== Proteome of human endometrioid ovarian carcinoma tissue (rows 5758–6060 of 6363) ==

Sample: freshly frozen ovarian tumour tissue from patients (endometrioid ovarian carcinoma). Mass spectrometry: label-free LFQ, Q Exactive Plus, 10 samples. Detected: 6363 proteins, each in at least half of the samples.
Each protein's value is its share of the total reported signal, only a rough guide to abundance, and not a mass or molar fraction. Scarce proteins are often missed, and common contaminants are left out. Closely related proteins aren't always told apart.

Rank	Symbol	Protein	Share (ppm)	Seen in
5758	TLK2	Serine/threonine-protein kinase tousled-like 2	1.9	8/10
5759	SCOC	Short coiled-coil protein	1.9	10/10
5760	DBH	Dopamine beta-hydroxylase	1.9	5/10
5761	NUDT18	8-oxo-dGDP phosphatase NUDT18	1.9	5/10
5762	PDF	Peptide deformylase, mitochondrial	1.9	6/10
5763	PPP4R3B	Serine/threonine-protein phosphatase 4 regulatory subunit 3B	1.8	10/10
5764	TBC1D10A	TBC1 domain family member 10A	1.8	8/10
5765	RBP7	Retinoid-binding protein 7	1.8	8/10
5766	PODN	Podocan	1.8	5/10
5767	PROC	Vitamin K-dependent protein C	1.8	8/10
5768	ARFGEF3	Brefeldin A-inhibited guanine nucleotide-exchange protein 3	1.8	6/10
5769	IFT57	Intraflagellar transport protein 57 homolog	1.8	8/10
5770	FBXO30	F-box only protein 30	1.8	9/10
5771	GPAT4	Glycerol-3-phosphate acyltransferase 4	1.8	7/10
5772	PHYHIPL	Phytanoyl-CoA hydroxylase-interacting protein-like	1.8	7/10
5773	MGP	Matrix Gla protein	1.8	6/10
5774	NDEL1/NDE1	Nuclear distribution protein nudE-like 1	1.8	10/10
5775	PTPRJ	Receptor-type tyrosine-protein phosphatase eta	1.8	7/10
5776	SERINC1	Serine incorporator 1	1.8	7/10
5777	SLC38A7	Sodium-coupled neutral amino acid transporter 7	1.8	9/10
5778	UGT8	2-hydroxyacylsphingosine 1-beta-galactosyltransferase	1.8	6/10
5779	NCAPG	Condensin complex subunit 3	1.8	5/10
5780	EXTL2	Exostosin-like 2	1.8	8/10
5781	SHBG	Sex hormone-binding globulin	1.8	6/10
5782	POF1B	Protein POF1B	1.8	5/10
5783	SNX7	Sorting nexin-7	1.8	6/10
5784	SRR	Serine racemase	1.8	8/10
5785	METTL16	RNA N(6)-adenosine-methyltransferase METTL16	1.8	9/10
5786	ETFRF1	Electron transfer flavoprotein regulatory factor 1	1.8	10/10
5787	VAMP4	Vesicle-associated membrane protein 4	1.8	8/10
5788	EIF4ENIF1	Eukaryotic translation initiation factor 4E transporter	1.8	7/10
5789	TMEM9	Proton-transporting V-type ATPase complex assembly regulator TMEM9	1.8	5/10
5790	DOK3	Docking protein 3	1.8	5/10
5791	MGAT5	Alpha-1,6-mannosylglycoprotein 6-beta-N-acetylglucosaminyltransferase A	1.8	10/10
5792	ENPEP	Glutamyl aminopeptidase	1.8	7/10
5793	PPP3CB	Serine/threonine-protein phosphatase 2B catalytic subunit beta isoform	1.8	9/10
5794	PRKAA2	5'-AMP-activated protein kinase catalytic subunit alpha-2	1.8	10/10
5795	MT-CYB	Cytochrome b	1.8	6/10
5796	CHST14	Carbohydrate sulfotransferase 14	1.8	6/10
5797	BNIP3	BCL2/adenovirus E1B 19 kDa protein-interacting protein 3	1.8	8/10
5798	BRD8	Bromodomain-containing protein 8	1.8	10/10
5799	S100A3	Protein S100-A3	1.8	5/10
5800	NCKIPSD	NCK-interacting protein with SH3 domain	1.8	7/10
5801	POLD2	DNA polymerase delta subunit 2	1.8	8/10
5802	TENM3	Teneurin-3	1.8	6/10
5803	MSMO1	Methylsterol monooxygenase 1	1.8	6/10
5804	LRWD1	Leucine-rich repeat and WD repeat-containing protein 1	1.8	10/10
5805	SSC5D	Soluble scavenger receptor cysteine-rich domain-containing protein SSC5D	1.8	7/10
5806	TMEM132A	Transmembrane protein 132A	1.8	10/10
5807	PTEN	Phosphatidylinositol 3,4,5-trisphosphate 3-phosphatase and dual-specificity protein phosphatase PTEN	1.8	7/10
5808	SMYD3	Histone-lysine N-methyltransferase SMYD3	1.8	8/10
5809	C5orf22	UPF0489 protein C5orf22	1.7	8/10
5810	RILPL1	RILP-like protein 1	1.7	8/10
5811	PIK3AP1	Phosphoinositide 3-kinase adapter protein 1	1.7	6/10
5812	KIF3B	Kinesin-like protein KIF3B	1.7	6/10
5813	PROM2	Prominin-2	1.7	6/10
5814	SARDH	Sarcosine dehydrogenase, mitochondrial	1.7	6/10
5815	NRF1	Nuclear respiratory factor 1	1.7	7/10
5816	CRISP3	Cysteine-rich secretory protein 3	1.7	5/10
5817	CNRIP1	CB1 cannabinoid receptor-interacting protein 1	1.7	7/10
5818	CRADD	Death domain-containing protein CRADD	1.7	10/10
5819	RBM38/RBM24	RNA-binding protein 38	1.7	6/10
5820	REEP6	Receptor expression-enhancing protein 6	1.7	10/10
5821	FES	Tyrosine-protein kinase Fes/Fps	1.7	6/10
5822	EEF2K	Eukaryotic elongation factor 2 kinase	1.7	7/10
5823	GALNT16	Polypeptide N-acetylgalactosaminyltransferase 16	1.7	6/10
5824	TBP/TBPL2	TATA-box-binding protein	1.7	8/10
5825	KIFAP3	Kinesin-associated protein 3	1.7	6/10
5826	CEP135	Centrosomal protein of 135 kDa	1.7	6/10
5827	TXNIP	Thioredoxin-interacting protein	1.7	9/10
5828	PYROXD2	Pyridine nucleotide-disulfide oxidoreductase domain-containing protein 2	1.7	5/10
5829	ALDH3A1	Aldehyde dehydrogenase, dimeric NADP-preferring	1.7	8/10
5830	DDA1	DET1- and DDB1-associated protein 1	1.7	10/10
5831	TAF7	Transcription initiation factor TFIID subunit 7	1.7	9/10
5832	INPP4A	Inositol polyphosphate-4-phosphatase type I A	1.7	10/10
5833	VSIG4	V-set and immunoglobulin domain-containing protein 4	1.7	8/10
5834	UBR3	E3 ubiquitin-protein ligase UBR3	1.7	9/10
5835	TMED8	Protein TMED8	1.7	5/10
5836	KBTBD4	Kelch repeat and BTB domain-containing protein 4	1.7	10/10
5837	POLR2M	DNA-directed RNA polymerase II subunit GRINL1A, isoforms 4/5	1.7	8/10
5838	CNTNAP5	Contactin-associated protein-like 5	1.7	7/10
5839	MAP3K2	Mitogen-activated protein kinase kinase kinase 2	1.7	5/10
5840	SIN3B	Paired amphipathic helix protein Sin3b	1.7	7/10
5841	TRABD	TraB domain-containing protein	1.7	6/10
5842	MAP4K5	Mitogen-activated protein kinase kinase kinase kinase 5	1.7	8/10
5843	CDK3	Cyclin-dependent kinase 3	1.7	6/10
5844	GLMP	Glycosylated lysosomal membrane protein	1.7	7/10
5845	UBL3	Ubiquitin-like protein 3	1.7	8/10
5846	CDH5	Cadherin-5	1.7	9/10
5847	TXNL4A	Thioredoxin-like protein 4A	1.6	6/10
5848	MVK	Mevalonate kinase	1.6	5/10
5849	AK6	Adenylate kinase isoenzyme 6	1.6	6/10
5850	ITGAL	Integrin alpha-L	1.6	7/10
5851	TDRKH	Tudor and KH domain-containing protein	1.6	10/10
5852	NCOR2	Nuclear receptor corepressor 2	1.6	8/10
5853	ENDOG	Endonuclease G, mitochondrial	1.6	9/10
5854	DUS3L	tRNA-dihydrouridine(47) synthase [NAD(P)(+)]-like	1.6	5/10
5855	MED22	Mediator of RNA polymerase II transcription subunit 22	1.6	8/10
5856	CDR2L	Cerebellar degeneration-related protein 2-like	1.6	8/10
5857	RUFY2	RUN and FYVE domain-containing protein 2	1.6	9/10
5858	MPC1	Mitochondrial pyruvate carrier 1	1.6	6/10
5859	KIAA0319L	Dyslexia-associated protein KIAA0319-like protein	1.6	6/10
5860	MRM3	rRNA methyltransferase 3, mitochondrial	1.6	8/10
5861	SCAF1	Splicing factor, arginine/serine-rich 19	1.6	8/10
5862	NEIL2	Endonuclease 8-like 2	1.6	8/10
5863	CEBPB	CCAAT/enhancer-binding protein beta	1.6	7/10
5864	RNASE2	Non-secretory ribonuclease	1.6	7/10
5865	CTIF	CBP80/20-dependent translation initiation factor	1.6	9/10
5866	UBAC1	Ubiquitin-associated domain-containing protein 1	1.6	7/10
5867	MAN2B2	Epididymis-specific alpha-mannosidase	1.6	7/10
5868	AGFG2	Arf-GAP domain and FG repeat-containing protein 2	1.6	8/10
5869	CASP9	Caspase-9	1.6	8/10
5870	SIGLEC1	Sialoadhesin	1.6	6/10
5871	RAB17	Ras-related protein Rab-17	1.6	9/10
5872	MRFAP1/MRFAP1L1	MORF4 family-associated protein 1	1.6	6/10
5873	PCTP	Phosphatidylcholine transfer protein	1.6	5/10
5874	CCNL1	Cyclin-L1	1.6	9/10
5875	VARS2	Valine--tRNA ligase, mitochondrial	1.6	6/10
5876	PRMT3	Protein arginine N-methyltransferase 3	1.6	6/10
5877	VGLL4	Transcription cofactor vestigial-like protein 4	1.6	5/10
5878	KEAP1	Kelch-like ECH-associated protein 1	1.6	6/10
5879	MCEMP1	Mast cell-expressed membrane protein 1	1.6	7/10
5880	AGPAT2	1-acyl-sn-glycerol-3-phosphate acyltransferase beta	1.6	8/10
5881	VEZT	Vezatin	1.5	10/10
5882	ST3GAL4	CMP-N-acetylneuraminate-beta-galactosamide-alpha-2,3-sialyltransferase 4	1.5	6/10
5883	MORC3	MORC family CW-type zinc finger protein 3	1.5	8/10
5884	TMEM164	Transmembrane protein 164	1.5	8/10
5885	PLD2	Phospholipase D2	1.5	6/10
5886	MDC1	Mediator of DNA damage checkpoint protein 1	1.5	7/10
5887	PTPMT1	Phosphatidylglycerophosphatase and protein-tyrosine phosphatase 1	1.5	9/10
5888	SLFN11	Schlafen family member 11	1.5	5/10
5889	NEK6	Serine/threonine-protein kinase Nek6	1.5	7/10
5890	GCFC2	Intron Large complex component GCFC2	1.5	7/10
5891	FBXL18	F-box/LRR-repeat protein 18	1.5	7/10
5892	PPCDC	Phosphopantothenoylcysteine decarboxylase	1.5	9/10
5893	RSL24D1	Probable ribosome biogenesis protein RLP24	1.5	7/10
5894	IFIH1	Interferon-induced helicase C domain-containing protein 1	1.5	6/10
5895	ABHD6	Monoacylglycerol lipase ABHD6	1.5	5/10
5896	ADPRH	ADP-ribosylhydrolase ARH1	1.5	6/10
5897	ZNRF2	E3 ubiquitin-protein ligase ZNRF2	1.5	6/10
5898	CEP170B	Centrosomal protein of 170 kDa protein B	1.5	10/10
5899	IRF4	Interferon regulatory factor 4	1.5	5/10
5900	IGKV6-21	Immunoglobulin kappa variable 6-21	1.5	5/10
5901	POLR3E	DNA-directed RNA polymerase III subunit RPC5	1.5	6/10
5902	CEP41	Centrosomal protein of 41 kDa	1.5	6/10
5903	CST5	Cystatin-D	1.5	8/10
5904	DHFR	Dihydrofolate reductase	1.5	5/10
5905	IGHV3-64	Immunoglobulin heavy variable 3-64	1.5	7/10
5906	SLC12A4	Solute carrier family 12 member 4	1.5	7/10
5907	PLEKHG3	Pleckstrin homology domain-containing family G member 3	1.5	9/10
5908	TRIM16/TRIM16L	Tripartite motif-containing protein 16	1.5	6/10
5909	PTRH1	Peptidyl-tRNA hydrolase	1.5	9/10
5910	ZER1	Protein zer-1 homolog	1.5	9/10
5911	PDXP	Chronophin	1.5	7/10
5912	MICAL2	[F-actin]-monooxygenase MICAL2	1.5	9/10
5913	GSTM4	Glutathione S-transferase Mu 4	1.5	5/10
5914	ZFAND6	AN1-type zinc finger protein 6	1.5	5/10
5915	UHRF1	E3 ubiquitin-protein ligase UHRF1	1.5	5/10
5916	CXCL13	C-X-C motif chemokine 13	1.4	5/10
5917	PRPF18	Pre-mRNA-splicing factor 18	1.4	8/10
5918	ALDH3B1	Aldehyde dehydrogenase family 3 member B1	1.4	5/10
5919	PANK3	Pantothenate kinase 3	1.4	8/10
5920	ISG20L2	Interferon-stimulated 20 kDa exonuclease-like 2	1.4	8/10
5921	AKAP11	A-kinase anchor protein 11	1.4	8/10
5922	PNPLA4	Patatin-like phospholipase domain-containing protein 4	1.4	6/10
5923	IGSF3	Immunoglobulin superfamily member 3	1.4	6/10
5924	MACROD2	ADP-ribose glycohydrolase MACROD2	1.4	6/10
5925	P4HTM	Transmembrane prolyl 4-hydroxylase	1.4	6/10
5926	ARHGAP27	Rho GTPase-activating protein 27	1.4	7/10
5927	RNASEH2B	Ribonuclease H2 subunit B	1.4	6/10
5928	PLA2G15	Lysosomal phospholipase A and acyltransferase	1.4	7/10
5929	TMEM175	Endosomal/lysosomal proton channel TMEM175	1.4	9/10
5930	RBM5	RNA-binding protein 5	1.4	8/10
5931	AKR7A3	Aldo-keto reductase family 7 member A3	1.4	8/10
5932	DCLK1	Serine/threonine-protein kinase DCLK1	1.4	7/10
5933	CYP11A1	Cholesterol side-chain cleavage enzyme, mitochondrial	1.4	9/10
5934	KDM5C	Lysine-specific demethylase 5C	1.4	5/10
5935	FBH1	F-box DNA helicase 1	1.4	5/10
5936	TIMM17B	Mitochondrial import inner membrane translocase subunit Tim17-B	1.4	5/10
5937	ATF7	Cyclic AMP-dependent transcription factor ATF-7	1.4	8/10
5938	CRYM	Ketimine reductase mu-crystallin	1.4	7/10
5939	GPSM3	G-protein-signaling modulator 3	1.4	5/10
5940	FASTKD2	FAST kinase domain-containing protein 2, mitochondrial	1.4	5/10
5941	MED27	Mediator of RNA polymerase II transcription subunit 27	1.4	9/10
5942	PXK	PX domain-containing protein kinase-like protein	1.4	8/10
5943	KLHL14	Kelch-like protein 14	1.4	7/10
5944	PMF1	Polyamine-modulated factor 1	1.4	8/10
5945	POLR1F	DNA-directed RNA polymerase I subunit RPA43	1.4	8/10
5946	DOHH	Deoxyhypusine hydroxylase	1.4	8/10
5947	TYK2	Non-receptor tyrosine-protein kinase TYK2	1.4	7/10
5948	ZBTB7B	Zinc finger and BTB domain-containing protein 7B	1.4	8/10
5949	PDCL	Phosducin-like protein	1.4	9/10
5950	SGCE	Epsilon-sarcoglycan	1.4	5/10
5951	SERGEF	Secretion-regulating guanine nucleotide exchange factor	1.4	5/10
5952	MED24	Mediator of RNA polymerase II transcription subunit 24	1.4	6/10
5953	URM1	Ubiquitin-related modifier 1	1.4	7/10
5954	NEBL	Nebulette	1.4	5/10
5955	KLK10	Kallikrein-10	1.4	5/10
5956	YAF2	YY1-associated factor 2	1.4	10/10
5957	GMIP	GEM-interacting protein	1.4	5/10
5958	TANGO2	Transport and Golgi organization protein 2 homolog	1.3	5/10
5959	ABCA8	ABC-type organic anion transporter ABCA8	1.3	7/10
5960	EIF1AD	Probable RNA-binding protein EIF1AD	1.3	7/10
5961	STAP2	Signal-transducing adaptor protein 2	1.3	7/10
5962	TACC2	Transforming acidic coiled-coil-containing protein 2	1.3	8/10
5963	RAPGEF6	Rap guanine nucleotide exchange factor 6	1.3	5/10
5964	CHMP4C	Charged multivesicular body protein 4c	1.3	9/10
5965	UBE2J1	Ubiquitin-conjugating enzyme E2 J1	1.3	8/10
5966	KIAA1671	Uncharacterized protein KIAA1671	1.3	8/10
5967	HERC1	Probable E3 ubiquitin-protein ligase HERC1	1.3	7/10
5968	GSDMA	Gasdermin-A	1.3	8/10
5969	CFHR5	Complement factor H-related protein 5	1.3	6/10
5970	DAB2IP	Disabled homolog 2-interacting protein	1.3	6/10
5971	ERCC1	DNA excision repair protein ERCC-1	1.3	8/10
5972	ARVCF	Splicing regulator ARVCF	1.3	9/10
5973	CTDSP1	Carboxy-terminal domain RNA polymerase II polypeptide A small phosphatase 1	1.3	6/10
5974	EHMT1	Histone-lysine N-methyltransferase EHMT1	1.3	7/10
5975	PARD6B	Partitioning defective 6 homolog beta	1.3	7/10
5976	ARHGAP9	Rho GTPase-activating protein 9	1.3	5/10
5977	CCN2	CCN family member 2	1.3	6/10
5978	GPLD1	Phosphatidylinositol-glycan-specific phospholipase D	1.3	6/10
5979	GTF2H2C/GTF2H2	General transcription factor IIH subunit 2-like protein	1.3	7/10
5980	CARD9	Caspase recruitment domain-containing protein 9	1.3	6/10
5981	GIMAP5	GTPase IMAP family member 5	1.3	5/10
5982	ZNF598	E3 ubiquitin-protein ligase ZNF598	1.3	5/10
5983	FMNL3	Formin-like protein 3	1.3	8/10
5984	DCDC2	Doublecortin domain-containing protein 2	1.3	6/10
5985	DUS2	tRNA-dihydrouridine(20) synthase [NAD(P)+]-like	1.3	6/10
5986	TOE1	Target of EGR1 protein 1	1.3	7/10
5987	SAMD9L	Sterile alpha motif domain-containing protein 9-like	1.3	6/10
5988	PROZ	Vitamin K-dependent protein Z	1.3	6/10
5989	TFDP1	Transcription factor Dp-1	1.3	8/10
5990	FHIP1A	FHF complex subunit HOOK-interacting protein 1A	1.3	8/10
5991	ESRP2	Epithelial splicing regulatory protein 2	1.3	7/10
5992	SLC43A2	Large neutral amino acids transporter small subunit 4	1.3	10/10
5993	RHBDF1	Inactive rhomboid protein 1	1.3	7/10
5994	PLCB2	1-phosphatidylinositol 4,5-bisphosphate phosphodiesterase beta-2	1.3	6/10
5995	KLK14	Kallikrein-14	1.3	6/10
5996	NAT14	Probable N-acetyltransferase 14	1.3	8/10
5997	INSR	Insulin receptor	1.2	5/10
5998	C1GALT1C1	C1GALT1-specific chaperone 1	1.2	6/10
5999	LRATD1	Protein LRATD1	1.2	5/10
6000	CD8A	T-cell surface glycoprotein CD8 alpha chain	1.2	6/10
6001	RACGAP1	Rac GTPase-activating protein 1	1.2	5/10
6002	MGRN1	E3 ubiquitin-protein ligase MGRN1	1.2	10/10
6003	UCKL1	Uridine-cytidine kinase-like 1	1.2	5/10
6004	ZHX2	Zinc fingers and homeoboxes protein 2	1.2	7/10
6005	IGF2	Insulin-like growth factor 2	1.2	6/10
6006	POLR3D	DNA-directed RNA polymerase III subunit RPC4	1.2	8/10
6007	GNPTAB	N-acetylglucosamine-1-phosphotransferase subunits alpha/beta	1.2	5/10
6008	SKAP2	Src kinase-associated phosphoprotein 2	1.2	5/10
6009	ZC3H7B	Zinc finger CCCH domain-containing protein 7B	1.2	9/10
6010	NUSAP1	Nucleolar and spindle-associated protein 1	1.2	8/10
6011	FERRY3	Ferry endosomal RAB5 effector complex subunit 3	1.2	10/10
6012	DHRSX	Polyprenol dehydrogenase	1.2	9/10
6013	TNRC6B	Trinucleotide repeat-containing gene 6B protein	1.2	9/10
6014	RPP25	Ribonuclease P protein subunit p25	1.2	6/10
6015	CCDC127	Coiled-coil domain-containing protein 127	1.2	7/10
6016	USP28	Ubiquitin carboxyl-terminal hydrolase 28	1.2	7/10
6017	LIMD2	LIM domain-containing protein 2	1.2	6/10
6018	TNK1	Non-receptor tyrosine-protein kinase TNK1	1.2	6/10
6019	MINK1	Misshapen-like kinase 1	1.2	5/10
6020	CD84	SLAM family member 5	1.2	5/10
6021	FPGS	Folylpolyglutamate synthase, mitochondrial	1.2	7/10
6022	CPA3	Mast cell carboxypeptidase A	1.2	5/10
6023	MED20	Mediator of RNA polymerase II transcription subunit 20	1.2	5/10
6024	NBEAL1	Neurobeachin-like protein 1	1.2	8/10
6025	GGA3	ADP-ribosylation factor-binding protein GGA3	1.2	5/10
6026	RASA2	Ras GTPase-activating protein 2	1.2	6/10
6027	SPAG1	Sperm-associated antigen 1	1.2	6/10
6028	ZNF687	Zinc finger protein 687	1.2	6/10
6029	HSD11B1	11-beta-hydroxysteroid dehydrogenase 1	1.2	6/10
6030	C18orf32	UPF0729 protein C18orf32	1.2	8/10
6031	PHLDA3	Pleckstrin homology-like domain family A member 3	1.2	7/10
6032	SMARCD1	SWI/SNF-related matrix-associated actin-dependent regulator of chromatin subfamily D member 1	1.2	6/10
6033	PPTC7	Protein phosphatase PTC7 homolog	1.2	6/10
6034	SULT1C2	Sulfotransferase 1C2	1.2	5/10
6035	APOBEC3B	DNA dC->dU-editing enzyme APOBEC-3B	1.2	5/10
6036	UNC13D	Protein unc-13 homolog D	1.2	7/10
6037	TUBGCP4	Gamma-tubulin complex component 4	1.2	5/10
6038	NSMCE3	Non-structural maintenance of chromosomes element 3 homolog	1.2	8/10
6039	WNK2	Serine/threonine-protein kinase WNK2	1.2	7/10
6040	TSEN34	tRNA-splicing endonuclease subunit Sen34	1.2	10/10
6041	IFT46	Intraflagellar transport protein 46 homolog	1.2	5/10
6042	IL1R1	Interleukin-1 receptor type 1	1.2	8/10
6043	ITGA2B	Integrin alpha-IIb	1.2	7/10
6044	MET	Hepatocyte growth factor receptor	1.2	9/10
6045	IGKV2-29	Immunoglobulin kappa variable 2-29	1.1	7/10
6046	CHCHD5	Coiled-coil-helix-coiled-coil-helix domain-containing protein 5	1.1	6/10
6047	HSD17B2	17-beta-hydroxysteroid dehydrogenase type 2	1.1	5/10
6048	MTMR3	Phosphatidylinositol-3,5-bisphosphate 3-phosphatase MTMR3	1.1	9/10
6049	IHH	Indian hedgehog protein	1.1	7/10
6050	URI1	Unconventional prefoldin RPB5 interactor 1	1.1	5/10
6051	WDR6	tRNA (34-2'-O)-methyltransferase regulator WDR6	1.1	5/10
6052	PLAU	Urokinase-type plasminogen activator	1.1	5/10
6053	MME	Neprilysin	1.1	8/10
6054	PEX5	Peroxisomal targeting signal 1 receptor	1.1	5/10
6055	USP34	Ubiquitin carboxyl-terminal hydrolase 34	1.1	9/10
6056	NDUFAF7	Protein arginine methyltransferase NDUFAF7, mitochondrial	1.1	7/10
6057	ITIH5	Inter-alpha-trypsin inhibitor heavy chain H5	1.1	6/10
6058	ARID4B	AT-rich interactive domain-containing protein 4B	1.1	5/10
6059	KNOP1	Lysine-rich nucleolar protein 1	1.1	6/10
6060	OFD1	Centriole and centriolar satellite protein OFD1	1.1	8/10